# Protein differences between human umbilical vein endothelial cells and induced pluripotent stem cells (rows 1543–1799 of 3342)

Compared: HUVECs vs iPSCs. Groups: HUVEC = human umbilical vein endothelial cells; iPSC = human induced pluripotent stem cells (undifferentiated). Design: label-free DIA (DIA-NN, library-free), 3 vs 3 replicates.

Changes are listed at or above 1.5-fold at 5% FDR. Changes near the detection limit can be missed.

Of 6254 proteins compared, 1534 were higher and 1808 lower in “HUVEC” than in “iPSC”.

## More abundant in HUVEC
- JPT1 [Q9UK76]; 4.6×, 3/3 agree, q=0.001
- TAX1BP3 [O14907]; 4.6×, 3/3 agree, q=0.002
- GBA1 [P04062]; 4.6×, 3/3 agree, q=0.0004
- ARPC1B [O15143]; 4.5×, 3/3 agree, q=0.0002
- SLK [Q9H2G2]; 4.5×, 3/3 agree, q=0.0005
- B4GALT1 [P15291]; 4.5×, 3/3 agree, q=0.0009
- SUCLG2 [Q96I99]; 4.5×, 3/3 agree, q=0.0002
- ACP5 [P13686]; 4.5×, 3/3 agree, q=0.01
- DUSP3 [P51452]; 4.5×, 3/3 agree, q=0.01
- ARAP3 [Q8WWN8]; 4.5×, 3/3 agree, q=0.0003
- SBDS [Q9Y3A5]; 4.5×, 3/3 agree, q=0.004
- SEC16A [O15027]; 4.5×, 3/3 agree, q=0.0005
- NOS3 [P29474]; 4.5×, 3/3 agree, q=0.0007
- KIF5C/KIF5B [O60282]; 4.5×, 3/3 agree, q=0.008
- PGM2 [Q96G03]; 4.5×, 3/3 agree, q=0.0005
- CHMP4B [Q9H444]; 4.4×, 3/3 agree, q=0.0005
- EIF4H [Q15056]; 4.4×, 3/3 agree, q=0.002
- GSDMD [P57764]; 4.4×, 3/3 agree, q=0.0008
- SEC23A [Q15436]; 4.4×, 3/3 agree, q=0.0002
- MPPE1 [Q53F39]; 4.4×, 3/3 agree, q=0.004
- ZC3HAV1L [Q96H79]; 4.4×, 3/3 agree, q=0.01
- PLAUR [Q03405]; 4.4×, 3/3 agree, q=0.003
- RNF213 [Q63HN8]; 4.4×, 3/3 agree, q=0.002
- MYADM [Q96S97]; 4.4×, 3/3 agree, q=0.0005
- CD81 [P60033]; 4.3×, 3/3 agree, q=0.0007
- SEC31A [O94979]; 4.3×, 3/3 agree, q=0.0002
- PEX11B [O96011]; 4.3×, 3/3 agree, q=0.0006
- GNS [P15586]; 4.3×, 3/3 agree, q=0.0005
- LRRFIP2 [Q9Y608]; 4.3×, 3/3 agree, q=0.0004
- SLC25A12 [O75746]; 4.3×, 3/3 agree, q=0.0002
- ARPP19 [P56211]; 4.3×, 3/3 agree, q=0.04
- CLDN1 [O95832]; 4.3×, 2/2 agree, q=0.02
- DNMBP [Q6XZF7]; 4.3×, 3/3 agree, q=0.0005
- SEC22A [Q96IW7]; 4.3×, 3/3 agree, q=0.001
- P3H3 [Q8IVL6]; 4.3×, 3/3 agree, q=9e-05
- CSGALNACT2 [Q8N6G5]; 4.3×, 3/3 agree, q=0.01
- COMMD4 [Q9H0A8]; 4.3×, 3/3 agree, q=0.001
- HABP4 [Q5JVS0]; 4.2×, 3/3 agree, q=0.01
- GLS [O94925]; 4.2×, 3/3 agree, q=0.0006
- NIT2 [Q9NQR4]; 4.2×, 3/3 agree, q=0.001
- CROT [Q9UKG9]; 4.2×, 2/2 agree, q=0.01
- GMFG/GMFB [O60234]; 4.2×, 2/2 agree, q=0.02
- SEC14L1 [Q92503]; 4.2×, 3/3 agree, q=0.01
- CARD11 [Q9BXL7]; 4.2×, 3/3 agree, q=0.02
- PEA15 [Q15121]; 4.2×, 3/3 agree, q=0.03
- SOAT1 [P35610]; 4.2×, 3/3 agree, q=0.005
- SERPINB1 [P30740]; 4.2×, 3/3 agree, q=0.008
- CLIC1 [O00299]; 4.2×, 3/3 agree, q=0.002
- CDK17 [Q00537]; 4.2×, 3/3 agree, q=0.001
- KIF13B [Q9NQT8]; 4.1×, 3/3 agree, q=0.0009
- GPX1 [P07203]; 4.1×, 3/3 agree, q=9e-05
- MTDH [Q86UE4]; 4.1×, 3/3 agree, q=0.0002
- ERGIC1 [Q969X5]; 4.1×, 3/3 agree, q=0.0001
- RPS6KA5/RPS6KA4 [O75582]; 4.1×, 3/3 agree, q=0.02
- MAP7D2 [Q96T17]; 4.1×, 2/2 agree, q=0.03
- WASF2 [Q9Y6W5]; 4.1×, 3/3 agree, q=0.001
- HOMER3 [Q9NSC5]; 4.1×, 3/3 agree, q=0.004
- ELMO2 [Q96JJ3]; 4.1×, 3/3 agree, q=0.0005
- YIF1A [O95070]; 4.1×, 3/3 agree, q=0.0003
- ERGIC3 [Q9Y282]; 4.1×, 3/3 agree, q=0.001
- SWAP70 [Q9UH65]; 4.1×, 3/3 agree, q=0.003
- CORO7 [P57737]; 4.1×, 3/3 agree, q=0.007
- SLC25A20 [O43772]; 4.1×, 3/3 agree, q=0.0008
- MYDGF [Q969H8]; 4.1×, 3/3 agree, q=0.0001
- SEC11C [Q9BY50]; 4.1×, 3/3 agree, q=0.003
- TMX3 [Q96JJ7]; 4.1×, 3/3 agree, q=0.0005
- BCAT2 [O15382]; 4.1×, 3/3 agree, q=0.0002
- SH3GL1 [Q99961]; 4.1×, 3/3 agree, q=0.0003
- CDC42BPA [Q5VT25]; 4.1×, 3/3 agree, q=0.002
- CPQ [Q9Y646]; 4.1×, 3/3 agree, q=0.01
- SEC24D [O94855]; 4.1×, 3/3 agree, q=0.0005
- CTIF [O43310]; 4.1×, 3/3 agree, q=0.004
- ARHGAP17 [Q68EM7]; 4.1×, 3/3 agree, q=0.0006
- ETFRF1 [Q6IPR1]; 4×, 2/2 agree, q=0.01
- TIGAR [Q9NQ88]; 4×, 3/3 agree, q=0.002
- NEU1 [Q99519]; 4×, 3/3 agree, q=0.0005
- GRB10 [Q13322]; 4×, 3/3 agree, q=0.002
- VPS26C [O14972]; 4×, 3/3 agree, q=0.0006
- EHHADH [Q08426]; 4×, 3/3 agree, q=0.002
- PEDS1 [A5PLL7]; 4×, 3/3 agree, q=0.0006
- WASHC2A [Q641Q2]; 4×, 3/3 agree, q=0.001
- DCAF5 [Q96JK2]; 4×, 3/3 agree, q=0.01
- CLASRP [Q8N2M8]; 4×, 3/3 agree, q=0.04
- GYG1 [P46976]; 4×, 3/3 agree, q=0.008
- FMNL3 [Q8IVF7]; 4×, 3/3 agree, q=0.002
- ACTR1A [P61163]; 4×, 3/3 agree, q=8e-05
- GSTM3 [P21266]; 4×, 3/3 agree, q=0.002
- STAT1 [P42224]; 4×, 3/3 agree, q=0.005
- VPS35L [Q7Z3J2]; 3.9×, 3/3 agree, q=0.001
- TWF2 [Q6IBS0]; 3.9×, 3/3 agree, q=0.0003
- RPE [Q96AT9]; 3.9×, 2/2 agree, q=0.01
- PACS1 [Q6VY07]; 3.9×, 3/3 agree, q=0.005
- DEGS1 [O15121]; 3.9×, 3/3 agree, q=0.0003
- PEAK1 [Q9H792]; 3.9×, 3/3 agree, q=0.003
- CNTNAP3B/CNTNAP3 [Q96NU0]; 3.9×, 3/3 agree, q=0.005
- SPATS2 [Q86XZ4]; 3.9×, 3/3 agree, q=0.0008
- VAMP2/VAMP3 [P63027]; 3.9×, 3/3 agree, q=0.0005
- SLC38A10 [Q9HBR0]; 3.9×, 3/3 agree, q=0.003
- SIL1 [Q9H173]; 3.9×, 3/3 agree, q=0.0007
- SLC25A46 [Q96AG3]; 3.9×, 3/3 agree, q=0.003
- ARHGAP10 [A1A4S6]; 3.9×, 3/3 agree, q=0.003
- ARHGEF12 [Q9NZN5]; 3.9×, 3/3 agree, q=0.003
- PXDN [Q92626]; 3.9×, 3/3 agree, q=0.0002
- JPT2 [Q9H910]; 3.9×, 3/3 agree, q=0.02
- WDR73 [Q6P4I2]; 3.8×, 2/2 agree, q=0.02
- HEBP2 [Q9Y5Z4]; 3.8×, 3/3 agree, q=0.004
- BIN1 [O00499]; 3.8×, 3/3 agree, q=0.001
- LPP [Q93052]; 3.8×, 3/3 agree, q=0.002
- WASH6P [Q9NQA3]; 3.8×, 3/3 agree, q=0.002
- P3H4 [Q92791]; 3.8×, 3/3 agree, q=0.0002
- CHPF2 [Q9P2E5]; 3.8×, 3/3 agree, q=0.006
- DDHD2 [O94830]; 3.8×, 3/3 agree, q=0.01
- MGAT2 [Q10469]; 3.8×, 3/3 agree, q=0.0006
- NFATC1 [O95644]; 3.8×, 3/3 agree, q=0.002
- GIPC2 [Q8TF65]; 3.8×, 3/3 agree, q=0.02
- FRYL [O94915]; 3.8×, 3/3 agree, q=0.0005
- RMC1 [Q96DM3]; 3.8×, 3/3 agree, q=0.001
- IMPDH1 [P20839]; 3.8×, 3/3 agree, q=0.002
- PRCP [P42785]; 3.8×, 3/3 agree, q=0.002
- MTMR6 [Q9Y217]; 3.8×, 3/3 agree, q=0.003
- REEP5 [Q00765]; 3.7×, 3/3 agree, q=0.003
- IFITM3 [Q01628]; 3.7×, 3/3 agree, q=0.03
- MAPRE3 [Q9UPY8]; 3.7×, 3/3 agree, q=0.008
- ANXA5 [P08758]; 3.7×, 3/3 agree, q=0.002
- HEBP1 [Q9NRV9]; 3.7×, 3/3 agree, q=0.0006
- SYNE1 [Q8NF91]; 3.7×, 3/3 agree, q=0.004
- RP2 [O75695]; 3.7×, 3/3 agree, q=0.0007
- MMAB [Q96EY8]; 3.7×, 3/3 agree, q=0.004
- C2CD2L [O14523]; 3.7×, 3/3 agree, q=0.02

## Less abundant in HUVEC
- FCF1 [Q9Y324]; 4×, 3/3 agree, q=0.002
- POLR2G [P62487]; 4×, 3/3 agree, q=0.0006
- ZNG1F/ZNG1B/ZNG1A [Q4V339]; 4×, 3/3 agree, q=0.008
- VRK3 [Q8IV63]; 4×, 2/2 agree, q=0.02
- LRWD1 [Q9UFC0]; 3.9×, 3/3 agree, q=0.002
- SFPQ [P23246]; 3.9×, 3/3 agree, q=0.003
- RBBP5 [Q15291]; 3.9×, 3/3 agree, q=0.0007
- WHR1 [P49842]; 3.9×, 2/2 agree, q=0.04
- WDR54 [Q9H977]; 3.9×, 2/2 agree, q=0.02
- GTF3C4 [Q9UKN8]; 3.9×, 3/3 agree, q=0.0005
- ECI1 [P42126]; 3.9×, 3/3 agree, q=0.0002
- NOLC1 [Q14978]; 3.9×, 3/3 agree, q=0.002
- NFYB [P25208]; 3.9×, 2/2 agree, q=0.004
- GTF3C5 [Q9Y5Q8]; 3.9×, 3/3 agree, q=0.0005
- EXOSC7 [Q15024]; 3.9×, 3/3 agree, q=0.003
- MATR3 [P43243]; 3.9×, 3/3 agree, q=0.0009
- GHDC [Q8N2G8]; 3.9×, 2/2 agree, q=0.01
- ARHGEF40 [Q8TER5]; 3.9×, 3/3 agree, q=0.002
- SLX9 [Q9NSI2]; 3.9×, 3/3 agree, q=0.0006
- MFAP1 [P55081]; 3.9×, 3/3 agree, q=0.003
- ABHD17B [Q5VST6]; 3.9×, 3/3 agree, q=0.0009
- BRIX1 [Q8TDN6]; 3.9×, 3/3 agree, q=0.002
- EPHX1 [P07099]; 3.9×, 3/3 agree, q=0.001
- CNNM3 [Q8NE01]; 3.9×, 3/3 agree, q=0.002
- PTGR2 [Q8N8N7]; 3.9×, 3/3 agree, q=0.01
- SLC20A1 [Q8WUM9]; 3.8×, 3/3 agree, q=0.04
- LSM14B [Q9BX40]; 3.8×, 2/2 agree, q=0.001
- GLE1 [Q53GS7]; 3.8×, 3/3 agree, q=0.007
- CCDC77 [Q9BR77]; 3.8×, 2/2 agree, q=0.01
- EIF4A3 [P38919]; 3.8×, 3/3 agree, q=0.0003
- UTP6 [Q9NYH9]; 3.8×, 3/3 agree, q=0.002
- IRF2BPL [Q9H1B7]; 3.8×, 3/3 agree, q=0.0003
- EXTL2 [Q9UBQ6]; 3.8×, 3/3 agree, q=0.0009
- PARN [O95453]; 3.8×, 3/3 agree, q=0.0009
- RBM15B [Q8NDT2]; 3.8×, 3/3 agree, q=0.007
- PAXBP1 [Q9Y5B6]; 3.8×, 3/3 agree, q=0.003
- URB2 [Q14146]; 3.8×, 3/3 agree, q=0.002
- NAT10 [Q9H0A0]; 3.8×, 3/3 agree, q=0.0008
- SGF29 [Q96ES7]; 3.8×, 2/2 agree, q=0.009
- KDM2B [Q8NHM5]; 3.8×, 3/3 agree, q=0.005
- PPIG [Q13427]; 3.8×, 3/3 agree, q=0.001
- WDR89 [Q96FK6]; 3.8×, 3/3 agree, q=0.003
- SF3A2 [Q15428]; 3.8×, 3/3 agree, q=0.002
- B3GNT2 [Q9NY97]; 3.8×, 2/2 agree, q=0.04
- UBE2S [Q16763]; 3.8×, 3/3 agree, q=0.002
- CWF19L2 [Q2TBE0]; 3.8×, 2/2 agree, q=0.02
- LRBA [P50851]; 3.8×, 3/3 agree, q=0.002
- NUP205 [Q92621]; 3.8×, 3/3 agree, q=0.0008
- COIL [P38432]; 3.8×, 3/3 agree, q=0.01
- NOM1 [Q5C9Z4]; 3.8×, 3/3 agree, q=0.005
- RSL1D1 [O76021]; 3.8×, 3/3 agree, q=0.001
- SSRP1 [Q08945]; 3.8×, 3/3 agree, q=0.0003
- EXOSC8 [Q96B26]; 3.7×, 3/3 agree, q=0.003
- SAP18 [O00422]; 3.7×, 3/3 agree, q=0.002
- POMK [Q9H5K3]; 3.7×, 3/3 agree, q=0.009
- SRSF7 [Q16629]; 3.7×, 3/3 agree, q=0.001
- PUM3 [Q15397]; 3.7×, 3/3 agree, q=0.003
- RRP9 [O43818]; 3.7×, 3/3 agree, q=0.002
- PDCD11 [Q14690]; 3.7×, 3/3 agree, q=0.002
- ZMYND11 [Q15326]; 3.7×, 3/3 agree, q=0.02
- PSPC1 [Q8WXF1]; 3.7×, 3/3 agree, q=0.0007
- POLA1 [P09884]; 3.7×, 3/3 agree, q=0.001
- SLC25A21 [Q9BQT8]; 3.7×, 2/2 agree, q=0.01
- EXOSC4 [Q9NPD3]; 3.7×, 3/3 agree, q=0.002
- MTA1 [Q13330]; 3.7×, 3/3 agree, q=0.002
- ARID1B [Q8NFD5]; 3.7×, 3/3 agree, q=0.002
- INO80B [Q9C086]; 3.7×, 2/2 agree, q=0.05
- PRR12 [Q9ULL5]; 3.7×, 3/3 agree, q=0.01
- SCARF1 [Q14162]; 3.7×, 3/3 agree, q=0.0007
- CCDC59 [Q9P031]; 3.7×, 2/2 agree, q=0.04
- EVL [Q9UI08]; 3.7×, 3/3 agree, q=0.002
- RBM14 [Q96PK6]; 3.7×, 3/3 agree, q=0.002
- NUDT16L1 [Q9BRJ7]; 3.7×, 3/3 agree, q=0.0005
- EXOSC10 [Q01780]; 3.7×, 3/3 agree, q=0.004
- JMJD1C [Q15652]; 3.7×, 3/3 agree, q=0.009
- MAP2K6 [P52564]; 3.7×, 3/3 agree, q=0.002
- MCL1 [Q07820]; 3.6×, 3/3 agree, q=0.002
- NOP56 [O00567]; 3.6×, 3/3 agree, q=0.001
- PELP1 [Q8IZL8]; 3.6×, 3/3 agree, q=0.0007
- TARS2 [Q9BW92]; 3.6×, 3/3 agree, q=0.002
- HSD17B7 [P56937]; 3.6×, 3/3 agree, q=0.002
- PHF14 [O94880]; 3.6×, 3/3 agree, q=0.002
- TMPO [P42166]; 3.6×, 3/3 agree, q=0.004
- MKLN1 [Q9UL63]; 3.6×, 3/3 agree, q=0.006
- UCHL1 [P09936]; 3.6×, 3/3 agree, q=0.004
- MPHOSPH8 [Q99549]; 3.6×, 3/3 agree, q=0.003
- WDR35 [Q9P2L0]; 3.6×, 3/3 agree, q=0.008
- CPSF1 [Q10570]; 3.6×, 3/3 agree, q=0.001
- CXXC1 [Q9P0U4]; 3.6×, 2/2 agree, q=0.01
- HLTF [Q14527]; 3.6×, 3/3 agree, q=0.01
- DDX51 [Q8N8A6]; 3.6×, 3/3 agree, q=0.004
- HNRNPH3 [P31942]; 3.6×, 3/3 agree, q=0.003
- LMNB1 [P20700]; 3.6×, 3/3 agree, q=0.003
- CTR9 [Q6PD62]; 3.6×, 3/3 agree, q=0.001
- TENT4B [Q8NDF8]; 3.6×, 3/3 agree, q=0.004
- RTN4IP1 [Q8WWV3]; 3.6×, 3/3 agree, q=0.008
- LIPA [P38571]; 3.6×, 3/3 agree, q=0.005
- EXOSC1 [Q9Y3B2]; 3.6×, 3/3 agree, q=0.003
- EHMT2 [Q96KQ7]; 3.6×, 3/3 agree, q=0.006
- DUT [P33316]; 3.5×, 3/3 agree, q=0.003
- TBL3 [Q12788]; 3.5×, 3/3 agree, q=0.001
- DAXX [Q9UER7]; 3.5×, 3/3 agree, q=0.004
- SNRPGP15 [A8MWD9]; 3.5×, 3/3 agree, q=0.002
- PAK1IP1 [Q9NWT1]; 3.5×, 3/3 agree, q=0.002
- GLYR1 [Q49A26]; 3.5×, 3/3 agree, q=0.002
- CLP1 [Q92989]; 3.5×, 3/3 agree, q=0.005
- HTATSF1 [O43719]; 3.5×, 3/3 agree, q=0.004
- AHCYL1 [O43865]; 3.5×, 3/3 agree, q=0.007
- ATPAF1 [Q5TC12]; 3.5×, 3/3 agree, q=0.0007
- TAF3 [Q5VWG9]; 3.5×, 3/3 agree, q=0.005
- RBM12B [Q8IXT5]; 3.5×, 3/3 agree, q=0.001
- SMU1 [Q2TAY7]; 3.5×, 3/3 agree, q=0.002
- STAG1 [Q8WVM7]; 3.5×, 3/3 agree, q=0.007
- DROSHA [Q9NRR4]; 3.5×, 3/3 agree, q=0.01
- UTP4 [Q969X6]; 3.5×, 3/3 agree, q=0.002
- NCOA5 [Q9HCD5]; 3.5×, 3/3 agree, q=0.006
- NUP98 [P52948]; 3.5×, 3/3 agree, q=0.001
- ACIN1 [Q9UKV3]; 3.5×, 3/3 agree, q=0.002
- CADPS2 [Q86UW7]; 3.5×, 2/2 agree, q=0.05
- THOC1 [Q96FV9]; 3.5×, 3/3 agree, q=0.004
- YIPF6 [Q96EC8]; 3.5×, 3/3 agree, q=0.02
- PPIL2 [Q13356]; 3.5×, 3/3 agree, q=0.009
- ZNF638 [Q14966]; 3.5×, 3/3 agree, q=0.003
- NOL6 [Q9H6R4]; 3.5×, 3/3 agree, q=0.002
- C11orf98 [E9PRG8]; 3.5×, 3/3 agree, q=0.002
- PES1 [O00541]; 3.5×, 3/3 agree, q=0.005
- ZMYM1 [Q5SVZ6]; 3.5×, 2/2 agree, q=0.004
- TARBP2 [Q15633]; 3.5×, 2/2 agree, q=0.03